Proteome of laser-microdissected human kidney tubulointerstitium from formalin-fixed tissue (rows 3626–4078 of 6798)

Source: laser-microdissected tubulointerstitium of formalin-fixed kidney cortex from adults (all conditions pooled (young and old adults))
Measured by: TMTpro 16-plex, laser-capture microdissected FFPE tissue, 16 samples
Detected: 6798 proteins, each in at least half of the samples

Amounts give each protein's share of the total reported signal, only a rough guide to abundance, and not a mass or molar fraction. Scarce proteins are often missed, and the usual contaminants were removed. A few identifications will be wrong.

Rank	Symbol	Name	Amount (ppm)
3626	MAPK9	Mitogen-activated protein kinase 9	44
3627	ELP2	Elongator complex protein 2	44
3628	FGD5	FYVE, RhoGEF and PH domain-containing protein 5	44
3629	DOCK9	Dedicator of cytokinesis protein 9	44
3630	RWDD1	RWD domain-containing protein 1	44
3631	MRPL58	Large ribosomal subunit protein mL62	44
3632	ECSIT	Evolutionarily conserved signaling intermediate in Toll pathway, mitochondrial	44
3633	PRKD1	Serine/threonine-protein kinase D1	44
3634	SEC24D	Protein transport protein Sec24D	44
3635	POLR3A	DNA-directed RNA polymerase III subunit RPC1	44
3636	CYP8B1	7-alpha-hydroxycholest-4-en-3-one 12-alpha-hydroxylase	44
3637	NECAP1	Adaptin ear-binding coat-associated protein 1	44
3638	HSCB	Iron-sulfur cluster co-chaperone protein HscB	44
3639	AASDHPPT	L-aminoadipate-semialdehyde dehydrogenase-phosphopantetheinyl transferase	43
3640	WDFY3	WD repeat and FYVE domain-containing protein 3	43
3641	SEH1L	Nucleoporin SEH1	43
3642	WASHC2C	WASH complex subunit 2C	43
3643	POLR1C	DNA-directed RNA polymerases I and III subunit RPAC1	43
3644	MRPL10	Large ribosomal subunit protein uL10m	43
3645	SLC37A4	Glucose-6-phosphate exchanger SLC37A4	43
3646	UPF2	Regulator of nonsense transcripts 2	43
3647	EIF2D	Eukaryotic translation initiation factor 2D	43
3648	BABAM2	BRISC and BRCA1-A complex member 2	43
3649	MRPS6	Small ribosomal subunit protein bS6m	43
3650	RPA3	Replication protein A 14 kDa subunit	43
3651	APTX	Aprataxin	43
3652	AP2S1	AP-2 complex subunit sigma	43
3653	MTMR11	Myotubularin-related protein 11	43
3654	LPCAT3	Lysophospholipid acyltransferase 5	43
3655	PLSCR1	Phospholipid scramblase 1	43
3656	NFIA	Nuclear factor 1 A-type	43
3657	SMARCE1	SWI/SNF-related matrix-associated actin-dependent regulator of chromatin subfamily E member 1	43
3658	CLIP2	CAP-Gly domain-containing linker protein 2	43
3659	IGFBP3	Insulin-like growth factor-binding protein 3	43
3660	GNAO1	Guanine nucleotide-binding protein G(o) subunit alpha	43
3661	PGGT1B	Geranylgeranyl transferase type-1 subunit beta	43
3662	WDR82	WD repeat-containing protein 82	43
3663	RAB25	Ras-related protein Rab-25	43
3664	PLPP3	Phospholipid phosphatase 3	43
3665	GSTM1	Glutathione S-transferase Mu 1	43
3666	TTN	Titin	43
3667	STK38L	Serine/threonine-protein kinase 38-like	43
3668	TBCEL	Tubulin-specific chaperone cofactor E-like protein	43
3669	WDR5	WD repeat-containing protein 5	43
3670	BORCS8	BLOC-1-related complex subunit 8	43
3671	ACAN	Aggrecan core protein	43
3672	PLEKHO2	Pleckstrin homology domain-containing family O member 2	43
3673	ARGLU1	Arginine and glutamate-rich protein 1	43
3674	IFI30	Gamma-interferon-inducible lysosomal thiol reductase	43
3675	UBR1	E3 ubiquitin-protein ligase UBR1	42
3676	CKM	Creatine kinase M-type	42
3677	MARCHF5	E3 ubiquitin-protein ligase MARCHF5	42
3678	LRRFIP2	Leucine-rich repeat flightless-interacting protein 2	42
3679	NTN4	Netrin-4	42
3680	S100A4	Protein S100-A4	42
3681	SLC22A5	Organic cation/carnitine transporter 2	42
3682	SLC30A1	Proton-coupled zinc antiporter SLC30A1	42
3683	PDPK1/PDPK2P	3-phosphoinositide-dependent protein kinase 1	42
3684	HYPK	Huntingtin-interacting protein K	42
3685	DDX28	Probable ATP-dependent RNA helicase DDX28	42
3686	SHANK3	SH3 and multiple ankyrin repeat domains protein 3	42
3687	XPO4	Exportin-4	42
3688	PLOD3	Multifunctional procollagen lysine hydroxylase and glycosyltransferase LH3	42
3689	RUSF1	RUS family member 1	42
3690	IMPACT	Protein IMPACT	42
3691	RNF214	RING finger protein 214	42
3692	DBR1	Lariat debranching enzyme	42
3693	SFXN4	Sideroflexin-4	42
3694	SCAF8	SR-related and CTD-associated factor 8	42
3695	VTI1B	Vesicle transport through interaction with t-SNAREs homolog 1B	42
3696	PIP4K2B	Phosphatidylinositol 5-phosphate 4-kinase type-2 beta	42
3697	TRIAP1	TP53-regulated inhibitor of apoptosis 1	42
3698	SMPD4	Sphingomyelin phosphodiesterase 4	42
3699	CXCL14	C-X-C motif chemokine 14	42
3700	GOPC	Golgi-associated PDZ and coiled-coil motif-containing protein	42
3701	ATG3	Ubiquitin-like-conjugating enzyme ATG3	42
3702	IFIT5	Interferon-induced protein with tetratricopeptide repeats 5	42
3703	VCAM1	Vascular cell adhesion protein 1	42
3704	ATG4B	Cysteine protease ATG4B	42
3705	PANK1	Pantothenate kinase 1	42
3706	MT1H/MT1HL1	Metallothionein-1H	42
3707	LSR	Lipolysis-stimulated lipoprotein receptor	42
3708	ABCC3	ATP-binding cassette sub-family C member 3	42
3709	WFS1	Wolframin	42
3710	PDZD8	PDZ domain-containing protein 8	42
3711	HMBS	Porphobilinogen deaminase	42
3712	AADAT	Kynurenine/alpha-aminoadipate aminotransferase, mitochondrial	42
3713	NUDT2	Bis(5'-nucleosyl)-tetraphosphatase [asymmetrical]	42
3714	HNRNPLL	Heterogeneous nuclear ribonucleoprotein L-like	42
3715	PTRH1	Peptidyl-tRNA hydrolase	42
3716	NR2F2	COUP transcription factor 2	42
3717	NDUFAF5	Arginine-hydroxylase NDUFAF5, mitochondrial	42
3718	DIS3L2	DIS3-like exonuclease 2	42
3719	BRK1	Protein BRICK1	42
3720	LAMP1	Lysosome-associated membrane glycoprotein 1	41
3721	NUMB	Protein numb homolog	41
3722	DTNBP1	Dysbindin	41
3723	ANO10	Anoctamin-10	41
3724	WIPI2	WD repeat domain phosphoinositide-interacting protein 2	41
3725	ARHGAP10	Rho GTPase-activating protein 10	41
3726	PELP1	Proline-, glutamic acid- and leucine-rich protein 1	41
3727	FAM210A	Protein FAM210A	41
3728	XRCC1	DNA repair protein XRCC1	41
3729	PSPH	Phosphoserine phosphatase	41
3730	STAB1	Stabilin-1	41
3731	PRPS1	Ribose-phosphate pyrophosphokinase 1	41
3732	MRPL20	Large ribosomal subunit protein bL20m	41
3733	STX18	Syntaxin-18	41
3734	HGH1	Protein HGH1 homolog	41
3735	SIGIRR	Single Ig IL-1-related receptor	41
3736	NUDCD2	NudC domain-containing protein 2	41
3737	TCEAL3/TCEAL6/TCEAL5	Transcription elongation factor A protein-like 3	41
3738	PPIL1	Peptidyl-prolyl cis-trans isomerase-like 1	41
3739	PRPF38B	Pre-mRNA-splicing factor 38B	41
3740	HNF1A	Hepatocyte nuclear factor 1-alpha	41
3741	TGFBRAP1	Transforming growth factor-beta receptor-associated protein 1	41
3742	RBM26	RNA-binding protein 26	41
3743	CHMP1A	Charged multivesicular body protein 1a	41
3744	FGL2	Fibroleukin	41
3745	COMMD10	COMM domain-containing protein 10	41
3746	PSMG2	Proteasome assembly chaperone 2	41
3747	OSBPL3	Oxysterol-binding protein-related protein 3	41
3748	TCEAL4	Transcription elongation factor A protein-like 4	41
3749	CDK18	Cyclin-dependent kinase 18	41
3750	VPS26B	Vacuolar protein sorting-associated protein 26B	41
3751	SPP2	Secreted phosphoprotein 24	41
3752	RAB3D	Ras-related protein Rab-3D	41
3753	PPP1R14A	Protein phosphatase 1 regulatory subunit 14A	41
3754	BCL2L1	Bcl-2-like protein 1	41
3755	CCZ1/CCZ1B	Vacuolar fusion protein CCZ1 homolog	41
3756	ABCD4	Lysosomal cobalamin transporter ABCD4	41
3757	CHCHD5	Coiled-coil-helix-coiled-coil-helix domain-containing protein 5	41
3758	NUP62	Nuclear pore glycoprotein p62	40
3759	CYP51A1	Lanosterol 14-alpha demethylase	40
3760	RAPH1	Ras-associated and pleckstrin homology domains-containing protein 1	40
3761	RCC1	Regulator of chromosome condensation	40
3762	KPNA6	Importin subunit alpha-7	40
3763	DLG3	Disks large homolog 3	40
3764	MTSS1	Protein MTSS 1	40
3765	TRMT112	Multifunctional methyltransferase subunit TRM112-like protein	40
3766	SMAP	Small acidic protein	40
3767	PTGFRN	Prostaglandin F2 receptor negative regulator	40
3768	F13B	Coagulation factor XIII B chain	40
3769	PHIP	PH-interacting protein	40
3770	GFER	FAD-linked sulfhydryl oxidase ALR	40
3771	STAT2	Signal transducer and activator of transcription 2	40
3772	PPP6R3	Serine/threonine-protein phosphatase 6 regulatory subunit 3	40
3773	BAG5	BAG family molecular chaperone regulator 5	40
3774	ELMO3	Engulfment and cell motility protein 3	40
3775	IGHV5-51/IGHV5-10-1	Immunoglobulin heavy variable 5-51	40
3776	TMEM126A	Transmembrane protein 126A	40
3777	S100A1	Protein S100-A1	40
3778	CBX5	Chromobox protein homolog 5	40
3779	OS9	Protein OS-9	40
3780	OTULIN	Ubiquitin thioesterase otulin	40
3781	LMTK2	Serine/threonine-protein kinase LMTK2	40
3782	PDCL3	Phosducin-like protein 3	40
3783	CPSF3	Cleavage and polyadenylation specificity factor subunit 3	40
3784	SRSF11	Serine/arginine-rich splicing factor 11	40
3785	TMED5	Transmembrane emp24 domain-containing protein 5	40
3786	SHFL	Shiftless antiviral inhibitor of ribosomal frameshifting protein	40
3787	SEMA4D	Semaphorin-4D	40
3788	ATP2C1	Calcium-transporting ATPase type 2C member 1	40
3789	PISD	Phosphatidylserine decarboxylase proenzyme, mitochondrial	40
3790	DNM3	Dynamin-3	40
3791	TRIM56	E3 ubiquitin-protein ligase TRIM56	40
3792	THEM4	Acyl-coenzyme A thioesterase THEM4	40
3793	U2AF1	Splicing factor U2AF 35 kDa subunit	40
3794	NUB1	NEDD8 ultimate buster 1	40
3795	LAMTOR5	Ragulator complex protein LAMTOR5	40
3796	SLC47A1	Multidrug and toxin extrusion protein 1	40
3797	NEO1	Neogenin	40
3798	MCFD2	Multiple coagulation factor deficiency protein 2	40
3799	NOC3L	Nucleolar complex protein 3 homolog	40
3800	FOLH1	Glutamate carboxypeptidase 2	40
3801	DYNLL2	Dynein light chain 2, cytoplasmic	40
3802	SLC44A1	Choline transporter-like protein 1	40
3803	EMC7	Endoplasmic reticulum membrane protein complex subunit 7	40
3804	KANK1	KN motif and ankyrin repeat domain-containing protein 1	40
3805	DOCK8	Dedicator of cytokinesis protein 8	40
3806	CTCF	Transcriptional repressor CTCF	39
3807	PPP6C	Serine/threonine-protein phosphatase 6 catalytic subunit	39
3808	PLA2G4A	Cytosolic phospholipase A2	39
3809	EIF2B5	Translation initiation factor eIF2B subunit epsilon	39
3810	SEC11A	Signal peptidase complex catalytic subunit SEC11A	39
3811	QSOX1	Sulfhydryl oxidase 1	39
3812	SEC62	Translocation protein SEC62	39
3813	ARL6IP4	ADP-ribosylation factor-like protein 6-interacting protein 4	39
3814	UBE2V1	Ubiquitin-conjugating enzyme E2 variant 1	39
3815	DUSP9	Dual specificity protein phosphatase 9	39
3816	TFB1M	Dimethyladenosine transferase 1, mitochondrial	39
3817	WDR36	WD repeat-containing protein 36	39
3818	OPA3	Optic atrophy 3 protein	39
3819	IRF2BPL	Probable E3 ubiquitin-protein ligase IRF2BPL	39
3820	IGKV1-27	Immunoglobulin kappa variable 1-27	39
3821	TMEM109	Voltage-gated monoatomic cation channel TMEM109	39
3822	EPN2	Epsin-2	39
3823	PAM16	Mitochondrial import inner membrane translocase subunit TIM16	39
3824	PIR	Pirin	39
3825	GNG12	Guanine nucleotide-binding protein G(I)/G(S)/G(O) subunit gamma-12	39
3826	RALBP1	RalA-binding protein 1	39
3827	PPP1R8	Nuclear inhibitor of protein phosphatase 1	39
3828	DHCR7	7-dehydrocholesterol reductase	39
3829	ZC2HC1A	Zinc finger C2HC domain-containing protein 1A	39
3830	LCLAT1	Lysocardiolipin acyltransferase 1	39
3831	ANKMY2	Ankyrin repeat and MYND domain-containing protein 2	39
3832	CHORDC1	Cysteine and histidine-rich domain-containing protein 1	39
3833	GNPDA2	Glucosamine-6-phosphate deaminase 2	39
3834	RBMS1/RBMS3	RNA-binding motif, single-stranded-interacting protein 1	39
3835	GID8	Glucose-induced degradation protein 8 homolog	39
3836	CSNK1G2	Casein kinase I isoform gamma-2	39
3837	MFAP1	Microfibrillar-associated protein 1	39
3838	RPL7L1	Ribosomal protein uL30-like	39
3839	TRIM38	E3 ubiquitin-protein ligase TRIM38	39
3840	DNAJB6	DnaJ homolog subfamily B member 6	39
3841	MTHFR	Methylenetetrahydrofolate reductase (NADPH)	39
3842	NEDD4	E3 ubiquitin-protein ligase NEDD4	39
3843	NHERF4	Na(+)/H(+) exchange regulatory cofactor NHE-RF4	39
3844	ITGA7	Integrin alpha-7	39
3845	LRCH1	Leucine-rich repeat and calponin homology domain-containing protein 1	39
3846	TPSB2/TPSAB1	Tryptase beta-2	39
3847	CWC15	Spliceosome-associated protein CWC15 homolog	39
3848	TRA2A	Transformer-2 protein homolog alpha	39
3849	QTRT2	Queuine tRNA-ribosyltransferase accessory subunit 2	38
3850	LPCAT2	Lysophosphatidylcholine acyltransferase 2	38
3851	DIP2C	Disco-interacting protein 2 homolog C	38
3852	PXDN	Peroxidasin homolog	38
3853	NRDC	Nardilysin	38
3854	NTPCR	Cancer-related nucleoside-triphosphatase	38
3855	TRRAP	Transformation/transcription domain-associated protein	38
3856	ARG2	Arginase-2, mitochondrial	38
3857	CCDC9	Coiled-coil domain-containing protein 9	38
3858	KIAA1191	Putative monooxygenase p33MONOX	38
3859	BMI1	Polycomb complex protein BMI-1	38
3860	TRAPPC6A	Trafficking protein particle complex subunit 6A	38
3861	ARHGEF5	Rho guanine nucleotide exchange factor 5	38
3862	IGHD	Immunoglobulin delta heavy chain	38
3863	FEN1	Flap endonuclease 1	38
3864	AAAS	Aladin	38
3865	RPP30	Ribonuclease P protein subunit p30	38
3866	OXNAD1	Oxidoreductase NAD-binding domain-containing protein 1	38
3867	CCDC12	Coiled-coil domain-containing protein 12	38
3868	ATP11C	Phospholipid-transporting ATPase IG	38
3869	IWS1	Protein IWS1 homolog	38
3870	AKT1S1	Proline-rich AKT1 substrate 1	38
3871	PREPL	Prolyl endopeptidase-like	38
3872	GDAP1	Ganglioside-induced differentiation-associated protein 1	38
3873	RNASE6	Ribonuclease K6	38
3874	BPNT2	Golgi-resident adenosine 3',5'-bisphosphate 3'-phosphatase	38
3875	PEX5	Peroxisomal targeting signal 1 receptor	38
3876	PMVK	Phosphomevalonate kinase	38
3877	SDF2L1	Stromal cell-derived factor 2-like protein 1	38
3878	STRBP	Spermatid perinuclear RNA-binding protein	38
3879	ASAP1	Arf-GAP with SH3 domain, ANK repeat and PH domain-containing protein 1	38
3880	HMGN1	Non-histone chromosomal protein HMG-14	38
3881	DCDC2	Doublecortin domain-containing protein 2	38
3882	UBXN7	UBX domain-containing protein 7	38
3883	SLC1A1	Excitatory amino acid transporter 3	38
3884	PI4K2A	Phosphatidylinositol 4-kinase type 2-alpha	38
3885	UBR2	E3 ubiquitin-protein ligase UBR2	38
3886	ANKRD13A	Ankyrin repeat domain-containing protein 13A	38
3887	RNF31	E3 ubiquitin-protein ligase RNF31	38
3888	CMA1	Chymase	38
3889	DDX60	Probable ATP-dependent RNA helicase DDX60	38
3890	INTS1	Integrator complex subunit 1	38
3891	SH3GL2	Endophilin-A1	38
3892	RPL35	Large ribosomal subunit protein uL29	38
3893	ZW10	Centromere/kinetochore protein zw10 homolog	38
3894	MIEN1	Migration and invasion enhancer 1	38
3895	NTMT1	N-terminal Xaa-Pro-Lys N-methyltransferase 1	38
3896	RALA	Ras-related protein Ral-A	38
3897	RBM17	Splicing factor 45	38
3898	EXOSC2	Exosome complex component RRP4	37
3899	PSMB6	Proteasome subunit beta type-6	37
3900	CPB2	Carboxypeptidase B2	37
3901	NCSTN	Nicastrin	37
3902	PIK3CB	Phosphatidylinositol 4,5-bisphosphate 3-kinase catalytic subunit beta isoform	37
3903	POMGNT1	Protein O-linked-mannose beta-1,2-N-acetylglucosaminyltransferase 1	37
3904	BIN3	Bridging integrator 3	37
3905	MRTFB	Myocardin-related transcription factor B	37
3906	MTMR14	Phosphatidylinositol-3,5-bisphosphate 3-phosphatase MTMR14	37
3907	BABAM1	BRISC and BRCA1-A complex member 1	37
3908	PPP2R5A	Serine/threonine-protein phosphatase 2A 56 kDa regulatory subunit alpha isoform	37
3909	ADAMTSL1	ADAMTS-like protein 1	37
3910	SCO1	Protein SCO1 homolog, mitochondrial	37
3911	SNRPB/SNRPN	Small nuclear ribonucleoprotein-associated proteins B and B'	37
3912	PLEKHF2	Pleckstrin homology domain-containing family F member 2	37
3913	NISCH	Nischarin	37
3914	TJP3	Tight junction protein ZO-3	37
3915	RFC4	Replication factor C subunit 4	37
3916	ASH2L	Set1/Ash2 histone methyltransferase complex subunit ASH2	37
3917	TMEM30A	Cell cycle control protein 50A	37
3918	HTRA1	Serine protease HTRA1	37
3919	PIGS	GPI-anchor transamidase component PIGS	37
3920	FCGRT	IgG receptor FcRn large subunit p51	37
3921	CNRIP1	CB1 cannabinoid receptor-interacting protein 1	37
3922	HSPA6	Heat shock 70 kDa protein 6	37
3923	GOLPH3	Golgi phosphoprotein 3	37
3924	TRAPPC5	Trafficking protein particle complex subunit 5	37
3925	MVB12A	Multivesicular body subunit 12A	37
3926	GLOD5	Glyoxalase domain-containing protein 5	37
3927	BCAR1	Breast cancer anti-estrogen resistance protein 1	37
3928	COMMD7	COMM domain-containing protein 7	37
3929	SIRT2	NAD-dependent protein deacetylase sirtuin-2	37
3930	TIMMDC1	Complex I assembly factor TIMMDC1, mitochondrial	37
3931	IFT140	Intraflagellar transport protein 140 homolog	37
3932	RPUSD4	Pseudouridylate synthase RPUSD4, mitochondrial	37
3933	DPF2	Zinc finger protein ubi-d4	37
3934	PIP4K2A	Phosphatidylinositol 5-phosphate 4-kinase type-2 alpha	37
3935	METTL3	N(6)-adenosine-methyltransferase catalytic subunit METTL3	37
3936	TBCK	TBC domain-containing protein kinase-like protein	37
3937	CMC4	Cx9C motif-containing protein 4	37
3938	SLC22A4	Solute carrier family 22 member 4	37
3939	STRN4	Striatin-4	37
3940	KCNJ16	Inward rectifier potassium channel 16	37
3941	TOMM20	Mitochondrial import receptor subunit TOM20 homolog	37
3942	FHOD1	FH1/FH2 domain-containing protein 1	37
3943	EFNB1	Ephrin-B1	37
3944	NCAM1	Neural cell adhesion molecule 1	37
3945	CD99L2	CD99 antigen-like protein 2	37
3946	ERI3	ERI1 exoribonuclease 3	37
3947	BOLA3	BolA-like protein 3	37
3948	CTDP1	RNA polymerase II subunit A C-terminal domain phosphatase	37
3949	MTURN	Maturin	37
3950	ATG16L1	Autophagy-related protein 16-1	37
3951	CDIPT	CDP-diacylglycerol--inositol 3-phosphatidyltransferase	36
3952	QRICH1	Transcriptional regulator QRICH1	36
3953	NDUFAF1	Complex I intermediate-associated protein 30, mitochondrial	36
3954	TMEM70	Transmembrane protein 70, mitochondrial	36
3955	FOLR2	Folate receptor beta	36
3956	COA7	Cytochrome c oxidase assembly factor 7	36
3957	PRC1	Protein regulator of cytokinesis 1	36
3958	ELOA	Elongin-A	36
3959	COL4A5	Collagen alpha-5(IV) chain	36
3960	SLC2A9	Solute carrier family 2, facilitated glucose transporter member 9	36
3961	NCOA7	Nuclear receptor coactivator 7	36
3962	PNKP	Bifunctional polynucleotide phosphatase/kinase	36
3963	SSH3	Protein phosphatase Slingshot homolog 3	36
3964	HMGN3	High mobility group nucleosome-binding domain-containing protein 3	36
3965	CPNE8	Copine-8	36
3966	IQSEC1	IQ motif and SEC7 domain-containing protein 1	36
3967	GLUD2	Glutamate dehydrogenase 2, mitochondrial	36
3968	OSBPL1A	Oxysterol-binding protein-related protein 1	36
3969	GTF3C2	General transcription factor 3C polypeptide 2	36
3970	FAM120C	Constitutive coactivator of PPAR-gamma-like protein 2	36
3971	ATE1	Arginyl-tRNA--protein transferase 1	36
3972	CCDC90B	Coiled-coil domain-containing protein 90B, mitochondrial	36
3973	EXOC6	Exocyst complex component 6	36
3974	TGOLN2	Trans-Golgi network integral membrane protein 2	36
3975	TMEM245	Transmembrane protein 245	36
3976	RIPOR1	Rho family-interacting cell polarization regulator 1	36
3977	DNAJC10	DnaJ homolog subfamily C member 10	36
3978	RRS1	Ribosome biogenesis regulatory protein homolog	36
3979	SMPD1	Sphingomyelin phosphodiesterase	36
3980	WDR45B	WD repeat domain phosphoinositide-interacting protein 3	36
3981	PSMB9	Proteasome subunit beta type-9	36
3982	SLC4A1AP	Kanadaptin	36
3983	CIAO3	Cytosolic iron-sulfur assembly component 3	36
3984	NUFIP2	FMR1-interacting protein NUFIP2	36
3985	GOSR2	Golgi SNAP receptor complex member 2	36
3986	PDE1A	Dual specificity calcium/calmodulin-dependent 3',5'-cyclic nucleotide phosphodiesterase 1A	36
3987	SOWAHC	Ankyrin repeat domain-containing protein SOWAHC	36
3988	SCFD2	Sec1 family domain-containing protein 2	36
3989	TMEM214	Transmembrane protein 214	36
3990	MGP	Matrix Gla protein	36
3991	COA5	Cytochrome c oxidase assembly factor 5	36
3992	VAMP8	Vesicle-associated membrane protein 8	36
3993	MT-ND4	NADH-ubiquinone oxidoreductase chain 4	36
3994	GGCX	Vitamin K-dependent gamma-carboxylase	36
3995	SZRD1	SUZ RNA-binding domain-containing	36
3996	C1orf198	Uncharacterized protein C1orf198	35
3997	COPZ1	Coatomer subunit zeta-1	35
3998	CDC37L1	Hsp90 co-chaperone Cdc37-like 1	35
3999	GCA	Grancalcin	35
4000	GLRX5	Glutaredoxin-related protein 5, mitochondrial	35
4001	EPM2A	Laforin	35
4002	RILP	Rab-interacting lysosomal protein	35
4003	AP1G2	AP-1 complex subunit gamma-like 2	35
4004	ZNF512	Zinc finger protein 512	35
4005	SNX7	Sorting nexin-7	35
4006	USP19	Ubiquitin carboxyl-terminal hydrolase 19	35
4007	C2CD5	C2 domain-containing protein 5	35
4008	ETFRF1	Electron transfer flavoprotein regulatory factor 1	35
4009	SPTBN4	Spectrin beta chain, non-erythrocytic 4	35
4010	HEXIM1	Protein HEXIM1	35
4011	ZDHHC5	Palmitoyltransferase ZDHHC5	35
4012	LSM1	U6 snRNA-associated Sm-like protein LSm1	35
4013	EXOC3L2	Exocyst complex component 3-like protein 2	35
4014	TBC1D23	TBC1 domain family member 23	35
4015	RAB17	Ras-related protein Rab-17	35
4016	ZGPAT	Zinc finger CCCH-type with G patch domain-containing protein	35
4017	F8A1	40-kDa huntingtin-associated protein	35
4018	RNASE1	Ribonuclease pancreatic	35
4019	BLOC1S1	Biogenesis of lysosome-related organelles complex 1 subunit 1	35
4020	ARFGAP1	ADP-ribosylation factor GTPase-activating protein 1	35
4021	DOCK11	Dedicator of cytokinesis protein 11	35
4022	TIMM8B	Mitochondrial import inner membrane translocase subunit Tim8 B	35
4023	EIF2B2	Translation initiation factor eIF2B subunit beta	35
4024	TM7SF2	Delta(14)-sterol reductase TM7SF2	35
4025	TRUB1	Pseudouridylate synthase TRUB1	35
4026	PLXDC2	Plexin domain-containing protein 2	35
4027	PGPEP1	Pyroglutamyl-peptidase 1	35
4028	SYPL1	Synaptophysin-like protein 1	35
4029	SNRPC	U1 small nuclear ribonucleoprotein C	35
4030	MGME1	Mitochondrial genome maintenance exonuclease 1	35
4031	COQ3	Ubiquinone biosynthesis O-methyltransferase, mitochondrial	35
4032	LRRC8A	Volume-regulated anion channel subunit LRRC8A	35
4033	P3H2	Prolyl 3-hydroxylase 2	35
4034	EMC4	ER membrane protein complex subunit 4	35
4035	WWOX	WW domain-containing oxidoreductase	35
4036	TSC2	Tuberin	35
4037	VPS13D	Intermembrane lipid transfer protein VPS13D	35
4038	LSM4	U6 snRNA-associated Sm-like protein LSm4	35
4039	SMCHD1	Structural maintenance of chromosomes flexible hinge domain-containing protein 1	35
4040	LOXL1	Lysyl oxidase homolog 1	35
4041	OMA1	Metalloendopeptidase OMA1, mitochondrial	34
4042	APOM	Apolipoprotein M	34
4043	BAG1	BAG family molecular chaperone regulator 1	34
4044	KIF12	Kinesin-like protein KIF12	34
4045	HYCC2	Hyccin 2	34
4046	NFKB2	Nuclear factor NF-kappa-B p100 subunit	34
4047	RETREG2	Reticulophagy regulator 2	34
4048	BSPRY	B box and SPRY domain-containing protein	34
4049	MAMDC2	MAM domain-containing protein 2	34
4050	MGAT1	Alpha-1,3-mannosyl-glycoprotein 2-beta-N-acetylglucosaminyltransferase	34
4051	FAM234A	Protein FAM234A	34
4052	FAM98A	Protein FAM98A	34
4053	PDF	Peptide deformylase, mitochondrial	34
4054	SLC25A35	Solute carrier family 25 member 35	34
4055	SMAD2	Mothers against decapentaplegic homolog 2	34
4056	RABGAP1L	Rab GTPase-activating protein 1-like	34
4057	BORCS6	BLOC-1-related complex subunit 6	34
4058	PFDN2	Prefoldin subunit 2	34
4059	TRIR	Telomerase RNA component interacting RNase	34
4060	PAIP1	Polyadenylate-binding protein-interacting protein 1	34
4061	ENTPD1	Ectonucleoside triphosphate diphosphohydrolase 1	34
4062	PHKG2	Phosphorylase b kinase gamma catalytic chain, liver/testis isoform	34
4063	PTBP3	Polypyrimidine tract-binding protein 3	34
4064	PAAF1	Proteasomal ATPase-associated factor 1	34
4065	GUCY1B1	Guanylate cyclase soluble subunit beta-1	34
4066	GOLGA1	Golgin subfamily A member 1	34
4067	CTSG	Cathepsin G	34
4068	WDR7	WD repeat-containing protein 7	34
4069	NHP2	H/ACA ribonucleoprotein complex subunit 2	34
4070	SELENOF	Selenoprotein F	34
4071	THEM6	Protein THEM6	34
4072	BICC1	Protein bicaudal C homolog 1	34
4073	NEGR1	Neuronal growth regulator 1	34
4074	ARMCX3	Armadillo repeat-containing X-linked protein 3	34
4075	CNTN1	Contactin-1	34
4076	LAS1L	Ribosomal biogenesis protein LAS1L	34
4077	SMAP2	Stromal membrane-associated protein 2	34
4078	TSPAN14	Tetraspanin-14	34